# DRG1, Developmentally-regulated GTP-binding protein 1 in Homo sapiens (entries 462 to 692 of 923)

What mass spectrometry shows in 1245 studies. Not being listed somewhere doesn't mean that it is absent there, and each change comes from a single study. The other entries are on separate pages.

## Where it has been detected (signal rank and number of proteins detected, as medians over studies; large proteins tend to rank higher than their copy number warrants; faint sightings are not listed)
- skin fibroblasts [no. 1500 of 4300 (8 studies, middle half 1300 to 1600)]
- embryo [no. 790 of 1200 (1 study)]
- intracellular in epithelial cells (Pseudomonas aeruginosa with Homo sapiens) [no. 1500 of 4200 (1 study)]
- 22Rv1 cells [no. 1600 of 5100 (9 studies, middle half 1400 to 1800)]
- synovial fibroblasts [no. 1800 of 6000 (1 study)]
- AMO-1 cells [no. 1400 of 3900 (2 studies, 1100 to 1800)]
- Hep3B2.1-7 cells [no. 1900 of 6600 (1 study)]
- HPDE cells [no. 1200 of 2500 (1 study)]
- A549-hACE2 cells [no. 1900 of 6700 (1 study)]
- SK-HEP-1 cells [no. 1400 of 3600 (1 study)]
- HFE cells [no. 950 of 1700 (1 study)]
- intestinal organoid monolayers (Homo sapiens with microbial community) [no. 1900 of 6300 (1 study)]
- T47D cells [no. 1500 of 4300 (8 studies, middle half 1300 to 1600)]
- NUGC cells [no. 1100 of 2200 (1 study)]
- myoblasts [no. 1200 of 2700 (2 studies, 880 to 1500)]
- UPMD2 cells [no. 1300 of 3200 (1 study)]
- SCaBER cells [no. 1700 of 5400 (1 study)]
- iPSC-derived macrophages [no. 1700 of 5300 (3 studies, 500 to 2500)]
- pancreatic tumor epithelium [no. 1300 of 3200 (1 study)]
- sputum [no. 1200 of 2600 (1 study)]
- H292 cells [no. 970 of 1700 (1 study)]
- PL45 cells [no. 1200 of 2500 (1 study)]
- iPSC-derived neuronal cells [no. 2100 of 7600 (1 study)]
- chronic lymphocytic leukemia cells [no. 1500 of 3800 (3 studies, 1200 to 1800)]
- olfactory neuroepithelial cells [no. 1300 of 2900 (1 study)]
- colorectal adenoma [no. 1700 of 5200 (2 studies, 1600 to 1800)]
- bronchial epithelial cells [no. 1400 of 3700 (3 studies, 820 to 1500)]
- ovarian tumor [no. 2000 of 7300 (3 studies, 1400 to 2600)]
- limbal epithelial stem cells [no. 1500 of 4100 (1 study)]
- BE(2)-C cells [no. 1800 of 5400 (2 studies, 1500 to 2000)]
- hematopoietic stem cells [no. 1400 of 3500 (1 study)]
- maternal-fetal contact region [no. 840 of 1200 (1 study)]
- SiHa cells (Homo sapiens with Human papillomavirus type 16) [no. 1500 of 3900 (1 study)]
- jejunal enterocytes [no. 1900 of 6200 (1 study)]
- EGI-1 cells [no. 1800 of 5800 (1 study)]
- astrocytes (Homo sapiens with Severe acute respiratory syndrome coronavirus 2) [no. 1800 of 5600 (1 study)]
- SH-SY5Y cells [no. 2100 of 7300 (14 studies, middle half 1600 to 2300)]
- lung [no. 1700 of 4700 (7 studies, 1300 to 3400)]
- KARPAS-45 cells [no. 1400 of 3400 (1 study)]
- WaGa cells (Homo sapiens with Merkel cell polyomavirus) [no. 1600 of 4200 (1 study)]
- Merkel cell carcinoma xenograft tumor (Homo sapiens with Mus musculus) [no. 2500 of 11000 (1 study)]
- trophectoderm stem cells [no. 1300 of 3000 (1 study)]
- Huh7 xenograft tumor (Homo sapiens with Mus musculus) [no. 1600 of 4400 (1 study)]
- iPSC-derived neural cells [no. 2200 of 8300 (1 study)]
- pancreatic duct-like organoids [no. 1800 of 5200 (2 studies)]
- H226 cells [no. 1400 of 3100 (1 study)]
- CD8+ T cell clones [no. 1300 of 2800 (1 study)]
- 2102Ep cells [no. 1400 of 3200 (1 study)]
- LNCaP-abl cells [no. 1100 of 1900 (1 study)]
- ALL-SIL cells [no. 1400 of 3300 (1 study)]
- SW1990 cells [no. 2100 of 7000 (1 study)]
- neuroepithelial stem cells [no. 1400 of 3200 (1 study)]
- HCT-15 cells [no. 1900 of 5900 (2 studies, 280 to 3600)]
- ABC-1 cells [no. 1500 of 3300 (1 study)]
- breast tumor [no. 1700 of 4400 (6 studies, 1100 to 2000)]
- colon [no. 1700 of 4400 (6 studies, 1200 to 3100)]
- macrophages [no. 1500 of 3600 (2 studies, 1100 to 2000)]
- 2-cell embryo [no. 2000 of 6100 (1 study)]
- conventional CD4+ T cells [no. 1400 of 3000 (1 study)]
- MKN cells [no. 1200 of 2200 (1 study)]
- SW48 cells [no. 1500 of 3400 (1 study)]
- Capan-2 cells [no. 1500 of 3700 (2 studies, 1500 to 1600)]
- SK-N-SH cells (Homo sapiens with Severe acute respiratory syndrome coronavirus 2) [no. 1700 of 4600 (1 study)]
- BT12 cells [no. 1200 of 2400 (1 study)]
- HaCaT cells [no. 1800 of 4900 (6 studies, 1200 to 2100)]
- soleus muscle [no. 1700 of 4700 (2 studies, 1200 to 2300)]
- epidermis [no. 1200 of 2200 (2 studies, 1100 to 1300)]
- cardiac fibroblasts [no. 1600 of 3900 (1 study)]
- CD3+ T cells [no. 1400 of 3100 (1 study)]
- regulatory T cells [no. 1400 of 3100 (1 study)]
- cortical plate [no. 1300 of 2600 (1 study)]
- fibroblasts (Homo sapiens with Human betaherpesvirus 5) [no. 2100 of 6900 (1 study)]
- induced neurons [no. 2000 of 5900 (5 studies, 1900 to 2800)]
- medulloblastoma [no. 2300 of 7700 (2 studies, 2000 to 2600)]
- bone marrow mesenchymal stromal cells [no. 1800 of 4800 (2 studies, 1700 to 2000)]
- iPSC-derived astrocytes [no. 2200 of 6800 (4 studies, 1700 to 3500)]
- bone marrow plasma cells [no. 1800 of 4900 (2 studies, 1200 to 2400)]
- iPSC-derived podocytes [no. 1500 of 3400 (1 study)]
- kidney tubulointerstitium [no. 2200 of 6800 (1 study)]
- BeWo b30 cells [no. 1700 of 4000 (1 study)]
- VCaP cells [no. 2100 of 6300 (2 studies, 1900 to 2200)]
- SUIT-2 cells [no. 1300 of 2300 (2 studies, 1100 to 1400)]
- myoblasts (Homo sapiens with Zika virus) [no. 1500 of 3300 (1 study)]
- lung adenocarcinoma cells [no. 2200 of 7100 (2 studies, 650 to 3800)]
- endothelial colony forming cells [no. 2400 of 8300 (1 study)]
- iPSC-derived cardiomyocytes [no. 2100 of 6300 (4 studies, 1600 to 2400)]
- HFF-1 cells (Homo sapiens with Human betaherpesvirus 5) [no. 1900 of 5100 (1 study)]
- bone marrow mesenchymal progenitor cells [no. 1600 of 3500 (1 study)]
- hepatic stellate cells [no. 2100 of 6400 (1 study)]
- iPSC-derived midbrain dopaminergic neurons [no. 2200 of 6800 (2 studies, 2100 to 2300)]
- midbrain organoids [no. 2100 of 6300 (1 study)]
- HPAC cells [no. 1300 of 2400 (3 studies, 770 to 1500)]
- astrocytes (Homo sapiens with Human immunodeficiency virus 1 with Severe acute respiratory syndrome coronavirus 2) [no. 2000 of 5600 (1 study)]
- colorectal tumor [no. 1900 of 5100 (4 studies, 1500 to 2700)]
- OMM2.5 cells [no. 1500 of 3400 (1 study)]
- coronary artery endothelial cells [no. 1700 of 3900 (4 studies, 1400 to 2300)]
- tonsil [no. 1600 of 3600 (2 studies, 1500 to 1700)]
- pleura [no. 2000 of 5500 (1 study)]
- BxPC-3 cells [no. 1300 of 2400 (1 study)]
- induced hepatocytes [no. 2100 of 5900 (1 study)]
- astrocytes [no. 1700 of 4000 (3 studies, 1500 to 1900)]
- IMR-32 cells [no. 1500 of 3200 (1 study)]
- HGEK-16 gingival keratinocytes [no. 1500 of 3100 (1 study)]
- LN-18 cells [no. 1300 of 2300 (1 study)]
- prefrontal cortex [no. 2500 of 8500 (1 study)]
- acute myeloid leukemia cells [no. 1800 of 4300 (1 study)]
- monocytes [no. 1500 of 2900 (2 studies, 1200 to 1800)]
- LX-2 cells [no. 2400 of 7300 (2 studies, 2200 to 2500)]
- pancreatic tumor [no. 2500 of 8200 (2 studies)]
- gingival fibroblasts (Homo sapiens with Human alphaherpesvirus 1) [no. 2000 of 5200 (1 study)]
- MDA-MB-435 cells [no. 1200 of 2000 (1 study)]
- organotypic epidermis [no. 2300 of 6700 (1 study)]
- glioblastoma stem cells [no. 1600 of 3400 (1 study)]
- liver [no. 1900 of 4800 (18 studies, middle half 1700 to 2100)]
- HaCaT cells (Homo sapiens with Human alphaherpesvirus 1) [no. 2100 of 5800 (1 study)]
- ileum [no. 1700 of 3500 (1 study)]
- iPSC-derived astrocytes (Homo sapiens with JC polyomavirus) [no. 2400 of 7600 (1 study)]
- liver spheroids [no. 2200 of 5900 (1 study)]
- cultured adipocytes [no. 2200 of 6000 (1 study)]
- Hs 766T cells [no. 1400 of 2400 (2 studies, 1300 to 1500)]
- testis [no. 1800 of 3900 (2 studies, 1300 to 2200)]
- placenta [no. 1400 of 2500 (1 study)]
- HLE-B3 cells [no. 1900 of 4600 (1 study)]
- internal thoracic artery endothelial cells [no. 1600 of 3000 (1 study)]
- N/TERT-1 keratinocytes [no. 2400 of 6900 (1 study)]
- brainstem organoids [no. 1600 of 3000 (1 study)]
- cardiac organoids [no. 2100 of 5200 (2 studies, 1800 to 2300)]
- neural stem cell spheroids [no. 1500 of 2600 (1 study)]
- pancreas [no. 1700 of 3600 (6 studies, 890 to 2600)]
- monocyte-derived macrophages [no. 2200 of 5700 (6 studies, 2100 to 4400)]
- KGN cells [no. 1800 of 4100 (3 studies, 1600 to 1900)]
- medulloblastoma tumor [no. 2600 of 8300 (1 study)]
- HGEK-16 gingival keratinocytes (Homo sapiens with Aggregatibacter aphrophilus) [no. 1700 of 3300 (1 study)]
- frontal lobe [no. 1600 of 3000 (1 study)]
- HK-2 cells (Homo sapiens with Severe acute respiratory syndrome coronavirus 2) [no. 1900 of 4300 (1 study)]
- intrahepatic cholangiocarcinoma cell lines [no. 1500 of 2700 (1 study)]
- iPSC-derived retinal pigment epithelium [no. 2500 of 7600 (1 study)]
- lung tumor [no. 2000 of 4700 (5 studies, 1400 to 2900)]
- temporal lobe [no. 1800 of 3800 (1 study)]
- spleen [no. 1700 of 3200 (1 study)]
- HGEK-16 gingival keratinocytes (Homo sapiens with Aggregatibacter aphrophilus with Aggregatibacter actinomycetemcomitans) [no. 1700 of 3300 (1 study)]
- differentiated neural progenitor cells [no. 2300 of 5900 (1 study)]
- kidney organoids [no. 1800 of 3800 (2 studies, 1800 to 1900)]
- high-grade glioma [no. 1400 of 2300 (1 study)]
- NUGC-4 cells [no. 1400 of 2300 (1 study)]
- HMEC-1 cells [no. 1700 of 3300 (1 study)]
- pancreatic neuroendocrine neoplasm [no. 2500 of 7000 (1 study)]
- CFPAC-1 cells [no. 1400 of 2200 (2 studies, 1300 to 1500)]
- honeycomb cyst airway [no. 1800 of 3500 (1 study)]
- cerebellum [no. 1800 of 3800 (3 studies, 1300 to 2200)]
- breast cell lines [no. 1400 of 2300 (1 study)]
- stratum corneum [no. 1800 of 3500 (1 study)]
- podocytes [no. 1500 of 2700 (2 studies, 1500 to 1600)]
- adipocytes [no. 1800 of 3700 (2 studies, 1500 to 2200)]
- imBMEP-A cells [no. 1800 of 3500 (1 study)]
- temporal cortex [no. 2200 of 5300 (1 study)]
- HGEK-16 gingival keratinocytes (Homo sapiens with Aggregatibacter actinomycetemcomitans) [no. 1700 of 3300 (1 study)]
- esophageal epithelium [no. 1500 of 2500 (1 study)]
- bone marrow leukemic blasts [no. 1400 of 2200 (1 study)]
- blood neutrophils [no. 1900 of 4000 (6 studies, 1400 to 2600)]
- CD8+ T cells [no. 1600 of 2800 (2 studies, 1200 to 2000)]
- exocrine pancreas parenchyma [no. 2300 of 5900 (1 study)]
- stem cell-derived cardiomyocyte aggregates [no. 1900 of 4000 (1 study)]
- peripheral blood leukocytes [no. 1900 of 4100 (1 study)]
- melanoma [no. 2600 of 7300 (3 studies, 1500 to 2700)]
- iPSC-derived dopaminergic neurons [no. 2900 of 8800 (1 study)]
- GSC456 glioblastoma stem cells [no. 2600 of 7000 (1 study)]
- intermediate monocytes [no. 2000 of 4100 (1 study)]
- H1688 cells [no. 1400 of 2200 (1 study)]
- head and neck squamous cell carcinoma tumor [no. 3000 of 9200 (1 study)]
- left ventricle [no. 2300 of 5600 (4 studies, 1500 to 2800)]
- hTERT-BJ-5ta fibroblasts [no. 1500 of 2300 (1 study)]
- HepaRG cells [no. 1500 of 2200 (1 study)]
- ACH-3P cells [no. 1600 of 2600 (1 study)]
- bone marrow stromal stem cells [no. 1900 of 3700 (1 study)]
- BT40 cells [no. 2100 of 4600 (1 study)]
- heart [no. 1900 of 3600 (2 studies, 920 to 2900)]
- gingival crevicular fluid (Homo sapiens with microbial community) [no. 1600 of 2500 (1 study)]
- adrenal gland [no. 2500 of 6300 (3 studies, 1900 to 3100)]
- pancreatic stellate cells [no. 2100 of 4200 (1 study)]
- HSC-6 cells [no. 1800 of 3200 (1 study)]
- pluripotent stem cell-derived neurons [no. 2000 of 4100 (1 study)]
- hepatocytes [no. 2100 of 4500 (5 studies, 1700 to 2300)]
- THP-1 cells (Homo sapiens with Mycobacterium marinum) [no. 1800 of 3100 (1 study)]
- B cells [no. 2200 of 4900 (2 studies, 1600 to 2800)]
- heart left ventricle [no. 2600 of 6800 (2 studies, 2600 to 2700)]
- coronary artery smooth muscle cells [no. 1900 of 3600 (2 studies, 1900 to 2000)]
- parietal cortex [no. 2000 of 3700 (1 study)]
- paraganglioma [no. 1900 of 3500 (1 study)]
- 3D bone model [no. 1900 of 3300 (1 study)]
- HSMM-C3 cells [no. 2100 of 4100 (1 study)]
- cartilage chondrocytes [no. 1800 of 3100 (1 study)]
- hepatocyte spheroids [no. 1900 of 3400 (2 studies, 1800 to 2000)]
- hepatic progenitor cells [no. 1900 of 3400 (1 study)]
- PANC-1 and stellate cell co-culture [no. 1500 of 2200 (1 study)]
- colon organoids [no. 1900 of 3300 (3 studies, 1400 to 2100)]
- colon mucosa [no. 2000 of 3700 (4 studies, 1900 to 2100)]
- prostate [no. 2200 of 4700 (2 studies, 1700 to 2800)]
- skeletal muscle [no. 1900 of 3200 (5 studies, 1000 to 2100)]
- tumor interstitial fluid [no. 1600 of 2200 (1 study)]
- colon goblet cells [no. 2700 of 6800 (1 study)]
- pancreatic islets [no. 2300 of 4700 (3 studies, 1900 to 2400)]
- retinal pigment epithelium [no. 2800 of 7100 (1 study)]
- adipose-derived stem cells [no. 1800 of 3100 (1 study)]
- anus [no. 1700 of 2600 (1 study)]
- cardiac microtissue [no. 1900 of 3300 (1 study)]
- nasal epithelium ALI culture [no. 2200 of 4300 (1 study)]
- HFF-1 cells (Homo sapiens with Monkeypox virus) [no. 1900 of 3000 (1 study)]
- nasal epithelium ALI culture (Homo sapiens with Severe acute respiratory syndrome coronavirus 2) [no. 2200 of 4300 (1 study)]
- H1975 cells [no. 1800 of 3000 (1 study)]
- myotubes [no. 1700 of 2500 (3 studies, 970 to 1800)]
- frontal cortex [no. 2100 of 3700 (3 studies, 2100 to 2500)]
- H1944 cells [no. 1800 of 2700 (1 study)]
- iPSC-derived cortical neurons [no. 2600 of 5500 (2 studies, 2000 to 3100)]
- EBC-1 cells [no. 2900 of 7100 (1 study)]
- PEO1 cells [no. 2800 of 6300 (1 study)]
- skeletal muscle myotubes [no. 2000 of 3400 (2 studies, 1800 to 2300)]
- kidney [no. 2100 of 3600 (6 studies, 1300 to 3200)]
- anterior lens capsule [no. 2600 of 5500 (1 study)]
- hepatocyte-like cells [no. 2000 of 3300 (1 study)]
- transplanted colon organoids [no. 2400 of 4700 (1 study)]
- synovial membrane [no. 3000 of 7000 (1 study)]
- granulosa cells [no. 2400 of 4600 (3 studies, 2300 to 2600)]
- QH cells [no. 2100 of 3500 (1 study)]
- neutrophils [no. 1900 of 2900 (5 studies, 640 to 2000)]
- thymus [no. 2000 of 3100 (1 study)]
- foreskin fibroblasts [no. 3100 of 7200 (1 study)]
- vertebra [no. 2800 of 5700 (1 study)]
- OMM2.3 cells [no. 2100 of 3300 (1 study)]
- skin tumor [no. 3000 of 6500 (1 study)]
- carotid atherosclerotic plaque [no. 2500 of 4400 (1 study)]